## Plasmodium falciparum PF3D7_0502100 (HCNGP-like protein) [Q8I479]

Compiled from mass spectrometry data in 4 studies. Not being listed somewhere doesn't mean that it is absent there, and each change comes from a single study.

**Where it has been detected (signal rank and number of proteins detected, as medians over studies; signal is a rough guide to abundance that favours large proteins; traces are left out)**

- cultured cells (Plasmodium falciparum with Homo sapiens)  #1300 of 2500 (1 study)
- asexual blood stage (Plasmodium falciparum with Homo sapiens)  #2200 of 5900 (1 study)
- cultured cells  #2100 of 3800 (2 studies, 1700 to 2400)
- gametocytes  #2600 of 4700 (1 study)

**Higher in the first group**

- GID1 knockout vs wild type — Plasmodium falciparum parasites in cultured human red blood cells, whole cell lysate — 1.7-fold (n=5)